== Lipids of dog ileum tissue, positive-ion lipidomics ==

Ileal wall tissue, from the last part of the small intestine, was collected from dogs euthanized for unrelated reasons. Lipids were extracted and measured by reversed-phase (CSH) liquid chromatography with QTOF mass spectrometry in positive ion mode. This mode detects phosphatidylcholines, lysophosphatidylcholines, sphingomyelins and triglycerides well.

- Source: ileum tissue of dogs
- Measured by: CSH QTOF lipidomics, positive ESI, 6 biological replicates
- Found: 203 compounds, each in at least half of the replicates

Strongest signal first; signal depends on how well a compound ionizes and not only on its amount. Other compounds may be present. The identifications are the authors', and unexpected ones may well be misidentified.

- LPC 18:0
- PC 34:2
- PC 36:2
- PC 34:1
- LPC 16:0
- PC 38:4
- PC 36:4
- SM 34:1;O2
- TG 56:6
- TG 52:2
- TG 54:6
- PC 32:0
- PC 36:1
- TG 54:5
- TG 56:7
- LPC 18:1
- TG 52:0
- TG 54:3
- TG 52:3
- PC 36:3
- PC 34:0
- PC 38:3
- TG 52:1
- DG 38:6
- TG 50:0
- TG 52:4
- TG 54:2
- Cer 42:2;O2
- PC 38:5
- TG 50:1
- TG 50:2
- SM 36:1;O2
- TG 56:8
- PC O-38:5
- TG 58:10
- LPC 18:2
- TG 54:1
- CE 18:2
- PC 32:1
- Cer 42:1;O2
- PC P-38:3 or PC O-38:4
- DG 36:3
- DG 36:2
- PC P-36:3 or PC O-36:4
- TG 56:5
- SM 34:0
- SM 42:2;O2
- TG 58:8
- TG 48:0
- TG 58:9
- PC P-34:0 or PC O-34:1
- Cholesterol
- DG 38:5
- PE P-38:4 or PE O-38:5
- PC 30:0
- Cer 40:1;O2
- CAR 18:0
- TG 54:4
- PC O-32:0
- Cer 18:1;O2/23:0
- LacCer 18:1;O2/16:0
- DG 34:1
- PC P-36:1 or PC O-36:2
- PE 36:1
- PC O-34:0
- PC 35:2
- PC 40:5
- SM 42:1;O2
- CE 18:1
- CE 20:4
- TG 50:3
- LPC O-16:0
- CAR 18:1
- PC P-34:1 or PC O-34:2
- PC 37:4
- PC 40:4
- LPC P-18:0 or LPC O-18:1
- PE P-36:4 or PE O-36:5
- SM 40:1;O2
- CAR 16:0
- LPC 16:1
- LPC 20:4
- CAR 18:2
- SM 38:1;O2
- TG 48:1
- PC P-36:4 or PC O-36:5
- TG 56:3
- PC 31:0
- PC 40:6
- PC 38:2
- SM 36:2;O2
- PC 35:1
- TG 56:4
- PE 34:2
- SM 33:1;O2
- LPC 20:0
- PC 33:1
- TG 51:2
- PC 33:0
- PC 32:3
- SM 41:1;O2
- TG 58:6
- TG 56:1
- PC 34:3
- LPC 20:1
- TG 53:2
- TG 53:1
- PC P-38:2 or PC O-38:3
- TG 56:2
- TG 58:2
- TG 58:1
- PC O-36:3
- TG 52:5
- SM 34:2;O2
- PC P-40:4 or PC O-40:5
- TG 48:2
- TG 49:0
- TG 53:3
- LPC 20:3
- PE O-36:3
- PC 40:8
- CE 20:3
- TG 51:1
- TG 46:0
- TG 53:4
- TG 60:2
- LPC 20:2
- SM 32:1;O2
- SM 36:0;O2
- PC 33:2
- TG 49:2
- TG 49:1
- TG 58:4
- TG 51:3
- SM 42:3;O2: found in 5 of 6
- PE O-40:6 or PE P-40:5: found in 5 of 6
- LPC P-16:0 or LPC O-16:1
- SM 44:2;O2
- PC 35:3
- TG 52:6
- LPC 14:0
- PC O-32:1
- PC 37:3
- PC 38:6
- TG 60:11
- PE O-38:5
- LPC 18:3
- LPC 15:0
- SM 42:0;O2
- GlcCer 42:1;O2
- GlcCer 42:2
- SM 40:2;O2: found in 5 of 6
- PC 32:2
- SM 41:2;O2
- LPC 22:4
- PC 40:7
- LacCer 18:1;O2/24:1
- TG 58:3
- TG 50:4
- PC P-40:3 or PC O-40:4
- TG 51:4
- TG 46:1
- CE 18:3
- SM 40:0;O2
- LPC 22:5
- TG 50:5
- SM 42:2
- PE O-38:6
- SM 39:1;O2
- CAR 12:0
- TG 54:8
- SM 37:1;O2
- GlcCer 40:1;O2
- PC 35:4
- SM 43:2;O2
- LPC 17:1
- TG 53:5
- PC O-40:7 or PC P-40:6
- SM 38:2;O2
- PC O-40:7
- PC P-42:3 or PC O-42:4
- TG 48:3
- PC 38:7
- PC 34:4
- SM 43:1;O2
- CE 16:1
- TG 46:2
- PC P-42:4 or PC O-42:5
- CE 22:6
- PC O-40:6 or PC P-40:5
- CE 20:5
- PC 42:5
- TG 44:1
- PC P-42:5 or PC O-42:6
- PC 30:1
- LPC 22:6
- PC O-34:2: found in 5 of 6
- TG 49:3
- PC P-34:2 or PC O-34:3
- LPC 20:5
- PC 39:6
- SM 32:2;O2
- TG 46:3

LPC 18:0 is the strongest signal, and membrane phosphatidylcholines such as PC 34:2 and PC 36:2 follow. Several triglycerides, including TG 56:6, TG 52:2 and TG 54:6, rank among the top twenty. Samples were whole tissue, so some luminal or absorbed dietary lipid may contribute.